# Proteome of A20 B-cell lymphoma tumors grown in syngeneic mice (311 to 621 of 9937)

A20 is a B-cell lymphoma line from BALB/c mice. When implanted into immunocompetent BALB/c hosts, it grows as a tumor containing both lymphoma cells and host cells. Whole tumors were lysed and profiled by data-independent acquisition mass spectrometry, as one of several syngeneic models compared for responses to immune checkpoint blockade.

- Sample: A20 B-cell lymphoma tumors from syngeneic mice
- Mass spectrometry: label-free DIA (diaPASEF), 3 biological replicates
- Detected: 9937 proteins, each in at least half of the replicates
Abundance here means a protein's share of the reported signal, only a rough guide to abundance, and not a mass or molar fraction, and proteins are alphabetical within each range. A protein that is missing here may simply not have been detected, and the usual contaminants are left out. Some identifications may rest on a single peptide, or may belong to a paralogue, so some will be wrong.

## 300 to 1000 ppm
- Aars1 [Q8BGQ7]
- Acat1 [Q8QZT1]
- Acly [Q91V92]
- Aco2 [Q99KI0]
- Acot1 [O55137]
- Actn1 [Q7TPR4]
- Actr5 [Q80US4]
- Ahcy [P50247]
- Ahsa1 [Q8BK64]
- Akr1b1 [P45376]
- Aldh18a1 [Q9Z110]
- Aldh9a1 [Q9JLJ2]
- Anxa11 [P97384]
- Anxa2 [P07356]
- Anxa4 [P97429]
- Anxa6 [P14824]
- Ap1b1 [O35643]
- Api5 [O35841]
- Apoa1 [Q00623]
- Arhgdib [Q61599]
- Arl6ip5 [Q8R5J9]
- Arpc1b [Q9WV32]
- Arpc2 [Q9CVB6]
- Arpc5l [Q9D898]
- Asns [Q61024]
- Atad3a [Q925I1]
- Atic [Q9CWJ9]
- Atp1b3 [P97370]
- Atp2a2 [O55143]
- Atp2a3 [Q64518]
- Atp5f1e [P56382]
- Atp5pf [P97450]
- Atp6v0d1 [P51863]
- Bcap31 [Q61335]
- Bri3bp [Q8BXV2]
- Bsg [P18572]
- Bub3 [Q9WVA3]
- Calm1/Calm2/Calm3 [P0DP26]
- Cand1 [Q6ZQ38]
- Cap1 [P40124]
- Capza1 [P47753]
- Capza2 [P47754]
- Capzb [P47757]
- Cct2 [P80314]
- Cct5 [P80316]
- Cd74 [P04441]
- Ces1d [Q8VCT4]
- Clic1 [Q9Z1Q5]
- Clta [O08585]
- Cnp [P16330]
- Copa [Q8CIE6]
- Cox6b1 [P56391]
- Cox7c [P17665]
- Cse1l [Q9ERK4]
- Ctsb [P10605]
- Ctsd [P18242]
- Ctss [O70370]
- Cyb5b [Q9CQX2]
- Cybb [Q61093]
- Cycs [P62897]
- Dars1 [Q922B2]
- Ddx18 [Q8K363]
- Ddx39a [Q8VDW0]
- Ddx3x [Q62167]
- Dhx15 [O35286]
- Dlat [Q8BMF4]
- Dld [O08749]
- Dlst [Q9D2G2]
- Dnaja2 [Q9QYJ0]
- Dpy30 [Q99LT0]
- Dut [Q9CQ43]
- Eef1b [O70251]
- Eif1a [Q60872]
- Eif2s1 [Q6ZWX6]
- Eif2s3y [Q9Z0N2]
- Eif3b [Q8JZQ9]
- Eif3c [Q8R1B4]
- Eif4a3 [Q91VC3]
- Eif6 [O55135]
- Elavl2 [Q60899]
- Elob [P62869]
- Eprs1 [Q8CGC7]
- Erap1 [Q9EQH2]
- Esd [Q9R0P3]
- Etf1 [Q8BWY3]
- Ewsr1 [Q61545]
- Fabp4 [P04117]
- Fasn [P19096]
- Fbxl22 [Q8C7B6]
- Fen1 [P39749]
- Fkbp1a [P26883]
- Fkbp2 [P45878]
- Fkbp4 [P30416]
- Fubp1 [Q91WJ8]
- Fus [P56959]
- Galk1 [Q9R0N0]
- Gar1 [Q9CY66]
- Gars1 [Q9CZD3]
- Gart [Q64737]
- Gcn1 [E9PVA8]
- Ghitm [Q91VC9]
- Glud1 [P26443]
- Gnb2 [P62880]
- Gpx1 [P11352]
- Grb2 [Q60631]
- Gstp1 [P19157]
- Gstt2 [Q61133]
- Gtf3c4 [Q8BMQ2]
- H1-3 [P43277]
- H1-4 [P43274]
- H2-Eb1 [P04230]
- Hdac1 [O09106]
- Hnrnpul2 [Q00PI9]
- Hprt1 [P00493]
- Hsd17b10 [O08756]
- Hsd17b12 [O70503]
- Hyou1 [Q9JKR6]
- Iars1 [Q8BU30]
- Ikzf1 [Q03267]
- Ilf2 [Q9CXY6]
- Immt [Q8CAQ8]
- Ipo4 [Q8VI75]
- Ipo5 [Q8BKC5]
- Iqgap1 [Q9JKF1]
- Itgb2 [P11835]
- Kars1 [Q99MN1]
- Kctd8 [Q50H33]
- Khdrbs1 [Q60749]
- Khsrp [Q3U0V1]
- Krtcap2 [Q5RL79]
- Lap3 [Q9CPY7]
- Lgals1 [P16045]
- Lman1 [Q9D0F3]
- Lman2 [Q9DBH5]
- Lrpprc [Q6PB66]
- Lsm3 [P62311]
- Lsp1 [P19973]
- Luc7l2 [Q7TNC4]
- Manf [Q9CXI5]
- Matr3 [Q8K310]
- Mcm7 [Q61881]
- Mlec [Q6ZQI3]
- Mmaa [Q8C7H1]
- Mrpl12 [Q9DB15]
- Msn [P26041]
- mt-Nd3 [P03899]
- Mthfd1 [Q922D8]
- Myh10 [Q61879]
- Nap1l4 [Q78ZA7]
- Napa [Q9DB05]
- Nars1 [Q8BP47]
- Ndufa13 [Q9ERS2]
- Ndufa4 [Q62425]
- Ndufa9 [Q9DC69]
- Ndufb7 [Q9CR61]
- Ndufs1 [Q91VD9]
- Ndufs2 [Q91WD5]
- Ndufs3 [Q9DCT2]
- Ndufv2 [Q9D6J6]
- Nemf [Q8CCP0]
- Nop2 [Q922K7]
- Nsf [P46460]
- Nup210 [Q9QY81]
- Nup93 [Q8BJ71]
- Ogdh [Q60597]
- Ostc [Q78XF5]
- Oxct1 [Q9D0K2]
- Pafah1b3 [Q61205]
- Paics [Q9DCL9]
- Park7 [Q99LX0]
- Parp1 [P11103]
- Pck2 [Q8BH04]
- Pdha2 [P35487]
- Pdia4 [P08003]
- Pfkl [P12382]
- Pfkp [Q9WUA3]
- Pgd [Q9DCD0]
- Phlpp2 [Q8BXA7]
- Pias4 [Q9JM05]
- Plgrkt [Q9D3P8]
- Por [P37040]
- Ppid [Q9CR16]
- Ppp2cb [P62715]
- Ppp2r1a [Q76MZ3]
- Prdx2 [Q61171]
- Prdx6 [O08709]
- Prkcd [P28867]
- Prkcsh [O08795]
- Prmt1 [Q9JIF0]
- Prpf19 [Q99KP6]
- Prpf8 [Q99PV0]
- Prph [P15331]
- Prps1 [Q9D7G0]
- Psat1 [Q99K85]
- Psma1 [Q9R1P4]
- Psma3 [O70435]
- Psma4 [Q9R1P0]
- Psma5 [Q9Z2U1]
- Psma6 [Q9QUM9]
- Psmb1 [O09061]
- Psmb2 [Q9R1P3]
- Psmb4 [P99026]
- Psmb8 [P28063]
- Psmc3 [O88685]
- Psmc4 [P54775]
- Psmd11 [Q8BG32]
- Psmd6 [Q99JI4]
- Psmd8 [Q9CX56]
- Psme2 [P97372]
- Ptpn6 [P29351]
- Rab11b [P46638]
- Rab1a [P62821]
- Rab2a [P53994]
- Rab5c [P35278]
- Rab6a [P35279]
- Rac2 [Q05144]
- Raly [Q64012]
- Ranbp1 [P34022]
- Rbm3 [O89086]
- Rbm39 [Q8VH51]
- Rhoa [Q9QUI0]
- Rhoc [Q62159]
- Rpl10a [P53026]
- Rpl24 [Q8BP67]
- Rpl32 [P62911]
- Rpl35 [Q6ZWV7]
- Rpl35a [O55142]
- Rpl37a [P61514]
- Rplp1 [P47955]
- Rps11 [P62281]
- Rps17 [P63276]
- Rps20 [P60867]
- Rps24 [P62849]
- Rps26 [P62855]
- Rsl1d1 [Q8BVY0]
- Ruvbl1 [P60122]
- Ruvbl2 [Q9WTM5]
- Ryr1 [E9PZQ0]
- Sar1b [Q9CQC9]
- Sars1 [P26638]
- Sdha [Q8K2B3]
- Sdhb [Q9CQA3]
- Sec11a [Q9R0P6]
- Sec61a1 [P61620]
- Sec61b [Q9CQS8]
- Serpina1b [P22599]
- Serpina3k [P07759]
- Sf3a3 [Q9D554]
- Sfpq [Q8VIJ6]
- Sfxn1 [Q99JR1]
- Slc16a1 [P53986]
- Slc1a5 [P51912]
- Slc25a1 [Q8JZU2]
- Smarca1 [Q6PGB8]
- Smarca5 [Q91ZW3]
- Snd1 [Q78PY7]
- Snrnp200 [Q6P4T2]
- Snrpa [Q62189]
- Snrpa1 [P57784]
- Snrpd1 [P62315]
- Snrpe [P62305]
- Sod2 [P09671]
- Spata16 [Q8C636]
- Spcs2 [Q9CYN2]
- Srm [Q64674]
- Srrt [Q99MR6]
- Srsf10 [Q9R0U0]
- Srsf9 [Q9D0B0]
- Ssb [P32067]
- Ssr1 [Q9CY50]
- Ssr4 [Q62186]
- Stat1 [P42225]
- Sting1 [Q3TBT3]
- Stmn1 [P54227]
- Stoml2 [Q99JB2]
- Sumo2 [P61957]
- Supt16h [Q920B9]
- Swap70 [Q6A028]
- Taldo1 [Q93092]
- Tap2 [P36371]
- Tbr1 [Q64336]
- Tcea1 [P10711]
- Tecr [Q9CY27]
- Tent4b [Q68ED3]
- Tfrc [Q62351]
- Thrap3 [Q569Z6]
- Timm10 [P62073]
- Timm50 [Q9D880]
- Timm8a1 [Q9WVA2]
- Tmed5 [Q9CXE7]
- Tmed9 [Q99KF1]
- Tmpo [Q61029]
- Tmx1 [Q8VBT0]
- Tnpo1 [Q8BFY9]
- Top2a [Q01320]
- Top2b [Q64511]
- Tor1aip1 [Q921T2]
- Trap1 [Q9CQN1]
- Trim28 [Q62318]
- Txndc5 [Q91W90]
- U2af1 [Q9D883]
- Uba1 [Q02053]
- Ube2k [P61087]
- Uggt1 [Q6P5E4]
- Vapb [Q9QY76]
- Vav1 [P27870]
- Vma21 [Q78T54]
- Wdr1 [O88342]
- Wdr43 [Q6ZQL4]
- Ywhag [P61982]
- Ywhah [P68510]